== SURF2 (Surfeit 2), Chlorocebus sabaeus ==

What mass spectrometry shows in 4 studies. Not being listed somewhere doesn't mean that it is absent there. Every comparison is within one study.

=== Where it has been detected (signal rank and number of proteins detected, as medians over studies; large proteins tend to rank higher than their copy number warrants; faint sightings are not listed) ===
  COS-7 cells | no. 1900 of 7900 (1 study)
  Vero E6 cells | no. 2100 of 5100 (2 studies, 1500 to 2600)
  Vero E6 cells (Chlorocebus sabaeus with Severe acute respiratory syndrome coronavirus 2) | no. 2200 of 4400 (3 studies, 1600 to 2500)